Cenpc (Centromere protein C) in Rattus norvegicus [E9PSW8]

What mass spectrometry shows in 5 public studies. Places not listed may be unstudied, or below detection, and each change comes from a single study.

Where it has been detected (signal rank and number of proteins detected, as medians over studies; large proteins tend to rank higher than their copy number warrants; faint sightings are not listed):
• R28 cells: rank 2500 of 4200 (1 study)
• neurointermediate lobe of pituitary: rank 4000 of 7800 (1 study)
• heart primordium: rank 4500 of 7200 (1 study)
• primitive heart tube: rank 4900 of 7100 (1 study)

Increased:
• NHE6 knockout vs wild type [hippocampus of 8.5-month-old male rats]: 1.4x (n=7)

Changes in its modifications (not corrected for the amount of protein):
• S3 phosphorylation (Q66LH7): myocardial hypertrophy and fibrosis model vs control [rat cardiac cells in an in vitro model of myocardial hypertrophy and fibrosis]: 1.7x lower (n=3)